**PE O-18:1_18:1**

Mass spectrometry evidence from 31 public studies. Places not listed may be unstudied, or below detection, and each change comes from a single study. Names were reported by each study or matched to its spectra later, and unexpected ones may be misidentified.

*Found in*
• blood plasma (Homo sapiens)  2 studies
• left ventricle (Homo sapiens)  2 studies
• MIA PaCa-2 cells (Homo sapiens)  2 studies
• white adipose tissue (Mus musculus)  2 studies
• Abram cells (Canis lupus familiaris)  1 study
• Angus cells (Canis lupus familiaris)  1 study
• Bliley cells (Canis lupus familiaris)  1 study
• C2 cells (Canis lupus familiaris)  1 study
• CML10C2 cells (Canis lupus familiaris)  1 study
• CML6M cells (Canis lupus familiaris)  1 study
• CMT12 cells (Canis lupus familiaris)  1 study
• CMT27 cells (Canis lupus familiaris)  1 study
• CTAC cells (Canis lupus familiaris)  1 study
• Cindy-HSA cells (Canis lupus familiaris)  1 study
• D17 cells (Canis lupus familiaris)  1 study
• DH82 cells (Canis lupus familiaris)  1 study
• Den-HSA cells (Canis lupus familiaris)  1 study
• Gracie cells (Canis lupus familiaris)  1 study
• HMPOS cells (Canis lupus familiaris)  1 study
• Jones cells (Canis lupus familiaris)  1 study
• Kinsey cells (Canis lupus familiaris)  1 study
• McKinley cells (Canis lupus familiaris)  1 study
• OS24 cells (Canis lupus familiaris)  1 study
• OSA8 cells (Canis lupus familiaris)  1 study
• PARKS cells (Canis lupus familiaris)  1 study
• SB cells (Canis lupus familiaris)  1 study
• STSA-1 cells (Canis lupus familiaris)  1 study
• Tyler1 cells (Canis lupus familiaris)  1 study
• Tyler2 cells (Canis lupus familiaris)  1 study
• Yamane cells (Canis lupus familiaris)  1 study
• skeletal muscle (Danio rerio)  1 study
• whole body (Haemonchus contortus)  1 study
• tongue (Homo sapiens)  1 study
• A375 cells (Homo sapiens)  1 study
• A549 cells (Homo sapiens)  1 study
• A549 cells (Homo sapiens with Rickettsia parkeri)  1 study
• feces (Homo sapiens)  1 study
• HCT116 spheroids (Homo sapiens)  1 study
• HT-29 spheroids (Homo sapiens)  1 study
• subcutaneous adipocytes (Homo sapiens)  1 study
• PANC-1 cells (Homo sapiens)  1 study
• blood (Homo sapiens)  1 study
• RCC4 cells (Homo sapiens)  1 study
• dorsolateral prefrontal cortex (Homo sapiens)  1 study
• C2C12 cells (Mus musculus)  1 study
• adrenal gland (Mus musculus)  1 study
• brain (Mus musculus)  1 study
• brown adipose tissue (Mus musculus)  1 study
• ear skin (Mus musculus)  1 study
• eye (Mus musculus)  1 study
• kidney (Mus musculus)  1 study
• skeletal muscle (Mus musculus)  1 study
• small intestine (Mus musculus)  1 study
• testis (Mus musculus)  1 study
• retina (Mus musculus)  1 study
• lung (Mus musculus)  1 study
• lung (Mus musculus with Mycobacterium tuberculosis)  1 study
• adipose tissue (Mus musculus)  1 study
• liver (Mus musculus)  1 study
• blood plasma (Mus musculus)  1 study
• heart (Mus musculus)  1 study
• bone marrow myeloid cells (Mus musculus)  1 study
• CD8+ T cells (Mus musculus)  1 study
• bone marrow-derived macrophages (Mus musculus)  1 study
• blood plasma (Rattus norvegicus)  1 study
• hippocampus (Rattus norvegicus)  1 study
• gastrocnemius muscle (Rattus norvegicus)  1 study
• heart (Rattus norvegicus)  1 study
• kidney (Rattus norvegicus)  1 study
• lung (Rattus norvegicus)  1 study
• liver (Rattus norvegicus)  1 study
• optic chiasm (Xenopus laevis)  1 study
• optic tectum (Xenopus laevis)  1 study

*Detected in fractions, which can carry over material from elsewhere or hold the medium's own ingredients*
• heart, mitochondria (Mus musculus)  1 study
• skeletal muscle, mitochondria (Mus musculus)  1 study

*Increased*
• ranolazine vs no ranolazine, in vemurafenib-resistant cells [human A375 melanoma cells]: 3-fold (n=4)
• phosphoethanolamine (1 day) vs control medium [activated OT-I CD8+ T cells from mice expanded in culture]: 3-fold (n=5)
• phosphoethanolamine (3 days) vs control medium [activated OT-I CD8+ T cells from mice expanded in culture]: 4.7-fold (n=5)
• phosphoethanolamine (5 days) vs control medium [activated OT-I CD8+ T cells from mice expanded in culture]: 5.1-fold (n=5)
• Fads2 knockout vs wild type [testis of 8-10 week old male C57BL/6J mice]: 2.2-fold (n=3)

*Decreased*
• vemurafenib-resistant vs parental [human A375 melanoma cells]: 3.4-fold (n=4)